== Os02g0578400, Os02g0578400 protein, Oryza sativa ==

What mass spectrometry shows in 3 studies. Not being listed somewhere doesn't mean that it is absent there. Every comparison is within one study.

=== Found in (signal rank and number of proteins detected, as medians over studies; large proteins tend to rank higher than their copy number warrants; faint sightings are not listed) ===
• leaf — rank 1800 of 6800 (2 studies, 1500 to 2100)
• shoot — rank 2800 of 4300 (1 study)
• shoot (Oryza sativa with Rhizoctonia solani) — rank 2800 of 4300 (1 study)

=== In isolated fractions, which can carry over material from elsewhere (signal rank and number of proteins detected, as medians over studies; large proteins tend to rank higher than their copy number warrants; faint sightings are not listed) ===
• shoot, extracellular vesicles (Oryza sativa with Rhizoctonia solani) — rank 890 of 3300 (1 study)